Equus caballus EDF1 (Endothelial differentiation related factor 1) [ENSECAP00000010351]

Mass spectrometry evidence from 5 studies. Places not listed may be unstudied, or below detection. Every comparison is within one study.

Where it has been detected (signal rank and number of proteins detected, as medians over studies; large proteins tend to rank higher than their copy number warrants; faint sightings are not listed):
* endometrium — no. 940 of 2000 (1 study)
* right atrium — no. 1500 of 4800 (1 study)
* left ventricle — no. 1500 of 4500 (1 study)
* right ventricle — no. 1500 of 4600 (1 study)
* superficial digital flexor tendon — no. 1600 of 4600 (1 study)
* left atrium — no. 1500 of 3500 (2 studies)
* deep digital flexor tendon — no. 1700 of 3900 (1 study)
* common digital extensor tendon — no. 1800 of 3800 (1 study)
* myofibroblasts — no. 2000 of 3200 (1 study)